**OSM1, Fumarate reductase 2 in Saccharomyces cerevisiae**

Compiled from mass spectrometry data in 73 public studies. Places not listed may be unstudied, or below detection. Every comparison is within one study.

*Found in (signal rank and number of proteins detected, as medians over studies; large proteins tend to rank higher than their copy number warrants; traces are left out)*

- meiotic cells  rank 760 of 2600 (1 study)
- cultured cells  rank 1400 of 3300 (63 studies, middle half 1200 to 1600)
- colonies  rank 1200 of 2500 (1 study)

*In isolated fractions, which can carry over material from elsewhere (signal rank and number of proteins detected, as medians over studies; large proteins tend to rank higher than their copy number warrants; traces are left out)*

- cultured cells, ER membranes, Elo3 immunoisolation  rank 47 of 2100 (1 study)
- cultured cells, ER membranes, Rtn1 immunoisolation  rank 43 of 1600 (1 study)
- cultured cells, carbonate-washed membranes  rank 160 of 2900 (1 study)
- cultured cells, vacuolar membrane  rank 250 of 2600 (1 study)
- cultured cells, crude membranes  rank 580 of 3500 (1 study)
- cultured cells, mitochondria  rank 720 of 2900 (2 studies, 550 to 890)
- cultured cells, nucleus  rank 850 of 3400 (1 study)
- cultured cells, 6,000 g pellet  rank 980 of 4000 (1 study)
- cultured cells, 3,000 g pellet  rank 1100 of 3900 (1 study)
- cultured cells, chromatin  rank 1100 of 4000 (1 study)
- cultured cells, 1,000 g pellet  rank 1100 of 3900 (1 study)

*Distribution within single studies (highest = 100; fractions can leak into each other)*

- fractions of cultured cells: ER membranes, Rtn1 immunoisolation 100, carbonate-washed membranes 19, crude membranes 8, whole 3
- fractions of cultured cells: 3,000 g pellet 100, 6,000 g pellet 96, 1,000 g pellet 91, 12,000 g pellet 52, down to 78,000 g pellet 2

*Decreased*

- Saccharomyces cerevisiae cells | Hsf1 depletion with Msn2/Msn4 deletion vs wild type, at 37 °C for 60 min | 2× (n=3)

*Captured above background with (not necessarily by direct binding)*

- anti-ALFA pull-downs from Saccharomyces cerevisiae cells | ALFA-tagged Lcb1 pull-down vs untagged control pull-down | 5.8× (n=3)
- anti-FLAG pull-downs from lysed mitochondria of Saccharomyces cerevisiae | Phb2-FLAG pull-down vs untagged wild-type control, LDS elution | 2.9× (n=3)

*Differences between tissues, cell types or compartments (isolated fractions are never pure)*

- Saccharomyces cerevisiae cells expressing Elo3 bait grown in SCD complete medium | Elo3-isolated ER membranes vs whole cell lysate | 30× higher (n=3)
- Saccharomyces cerevisiae cells expressing Rtn1 bait grown in SCD complete medium | Rtn1-isolated ER membranes vs whole cell lysate | 25× higher (n=3)

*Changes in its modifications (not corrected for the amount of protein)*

- S26 phosphorylation (P21375): Saccharomyces cerevisiae wild-type cells grown in synthetic dextrose complete medium | nitrogen starvation vs exponential growth, wild type | 1.5× higher (n=6)